Acetyl-CoA carboxylase 1 (Acaca), Rattus norvegicus [P11497]

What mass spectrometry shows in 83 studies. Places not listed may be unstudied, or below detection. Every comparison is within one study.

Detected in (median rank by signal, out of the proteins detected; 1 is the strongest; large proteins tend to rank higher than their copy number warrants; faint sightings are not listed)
• NR8383 macrophages: rank 100 of 1300 (1 study)
• INS-1 832/13 cells: rank 190 of 3200 (1 study)
• neurointermediate lobe of pituitary: rank 330 of 7400 (2 studies, 260 to 400)
• Sertoli cells: rank 320 of 4400 (1 study)
• heart primordium: rank 690 of 7200 (1 study)
• primitive heart tube: rank 770 of 7100 (1 study)
• INS-1 cells: rank 660 of 5000 (1 study)
• NR8383 cells: rank 570 of 3700 (2 studies, 81 to 1100)
• astrocytes: rank 600 of 3700 (1 study)
• spermatocytes: rank 700 of 4300 (1 study)
• liver: rank 600 of 3000 (14 studies, middle half 410 to 880)
• lateral septum: rank 730 of 3800 (1 study)
• cortical neurons: rank 720 of 3300 (2 studies)
• medial amygdala: rank 850 of 4500 (1 study)
• oligodendrocyte precursor cells: rank 740 of 3400 (1 study)
• cardiac fibroblasts: rank 700 of 2800 (1 study)
• cardiomyocytes: rank 750 of 3000 (3 studies, 640 to 820)
• cultured neuronal cells: rank 1100 of 6300 (1 study)
• INS-1E cells: rank 1100 of 6300 (2 studies, 280 to 2000)
• frontal cortex: rank 1200 of 5800 (2 studies, 400 to 2000)
• prostate: rank 980 of 3900 (1 study)
• C6 cells: rank 590 of 1300 (1 study)
• medial prefrontal cortex: rank 1100 of 4500 (1 study)
• PC12 cells: rank 1000 of 3600 (3 studies, 180 to 1000)
• spermatids: rank 1200 of 4200 (1 study)
• RCS cells: rank 1100 of 3400 (1 study)
• heart ventricle: rank 920 of 2100 (1 study)
• trigeminal ganglion: rank 1400 of 4800 (1 study)
• skeletal muscle: rank 1200 of 3400 (1 study)
• biotube graft: rank 830 of 1600 (1 study)
• lung: rank 1600 of 5100 (3 studies, 1600 to 1700)
• testis: rank 1300 of 3000 (4 studies, 1200 to 1600)
• spinal cord: rank 1800 of 5500 (4 studies, 1400 to 2900)
• R28 cells: rank 1700 of 4200 (1 study)
• submandibular gland: rank 1800 of 4700 (1 study)
• kidney: rank 2300 of 7300 (3 studies, 2300 to 3700)
• hippocampus: rank 1900 of 4600 (8 studies, middle half 930 to 2500)
• cerebellar white matter: rank 2000 of 4900 (1 study)
• brain: rank 1700 of 3200 (5 studies, 590 to 3300)
• primary hepatocytes: rank 1500 of 2200 (1 study)
• right atrium: rank 2600 of 5700 (1 study)
• left atrium: rank 2600 of 5600 (1 study)
• left ventricle: rank 2600 of 5400 (1 study)
• nucleus accumbens: rank 2700 of 5900 (2 studies, 1200 to 4200)
• cerebellum molecular layer: rank 2500 of 5100 (1 study)
• cerebral cortex: rank 2200 of 3900 (1 study)
• right ventricle: rank 2600 of 5300 (1 study)
• heart: rank 2500 of 4500 (6 studies, 1300 to 2900)
• neocortex: rank 2200 of 3300 (1 study)
• atrial cardiomyocytes: rank 2600 of 4400 (1 study)
• bone marrow mesenchymal stromal cells: rank 4000 of 7300 (1 study)

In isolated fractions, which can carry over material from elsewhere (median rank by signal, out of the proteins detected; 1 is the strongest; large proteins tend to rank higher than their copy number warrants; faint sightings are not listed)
• cultured neurons, membranes: rank 270 of 2300 (1 study)
• PC12 cells, culture medium: rank 250 of 1900 (1 study)
• frontal cortex, synaptosomes: rank 480 of 6700 (1 study)
• L6 myoblasts, membranes: rank 490 of 6200 (1 study)
• INS-1E cells, cytoplasm: rank 1100 of 6800 (1 study)
• liver, microsomes: rank 960 of 5400 (1 study)
• brain, synaptic vesicles: rank 750 of 3200 (1 study)
• hippocampus, synaptoneurosomes: rank 1100 of 3800 (1 study)

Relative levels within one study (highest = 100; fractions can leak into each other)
• testis 100, skeletal muscle 96, lung 67, kidney 39
• fractions of INS-1E cells: cytoplasm 100, whole 41, nucleus 5, membranes 4

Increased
• 4 h after 13.5 min ischemia-reperfusion vs early time point, without preconditioning, in left ventricular myocardium of adult male Sprague-Dawley rats: 1.8× (n=8)
• ZSF1 obese HFpEF vs WKY control, in liver of rats: 2.3× (n=5)
• ATG5 knockout vs wild type, in rat PC12 cells (total cell lysate): 1.5× (n=3)

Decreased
• palmitate 0.4 mM (24 h) vs untreated, in rat INS-1E insulinoma cells: 1.4× (n=2)
• 7-day myotubes vs undifferentiated myoblasts, in membrane-enriched fraction of rat L6 myoblast cell line differentiated into myotubes: 1.4× (n=3)

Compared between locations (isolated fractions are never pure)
• cytoplasm vs total lysate, in Rattus norvegicus INS-1E cells: 1.9× higher (n=3)
• membrane fraction vs total lysate, in Rattus norvegicus INS-1E cells: 12× lower (n=3)
• nucleus vs total lysate, in Rattus norvegicus INS-1E cells: 9.2× lower (n=3)
• lung vs kidney, in Rattus norvegicus: 1.6× higher (n=4)
• leg muscle vs kidney, in Rattus norvegicus: 2.7× higher (n=4)
• testis vs liver, both fresh frozen, in Rattus norvegicus: 2.3× lower (n=4)
• testis vs kidney, in Rattus norvegicus: 2.6× higher (n=4)

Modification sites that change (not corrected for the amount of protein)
• S79 phosphorylation (P11497): DNP vs untreated, in differentiated rat L6 myotubes: 2× higher (n=4)
• S79 phosphorylation (P11497): aripiprazole vs untreated, in differentiated rat L6 myotubes: 3.9× higher (n=4)
• S79 phosphorylation (P11497): AICAR and A-769662 vs untreated, in differentiated rat L6 myotubes: 2.7× higher (n=3)
• S79 phosphorylation (P11497): hyperosmotic stress vs untreated, in differentiated rat L6 myotubes: 2.3× higher (n=3)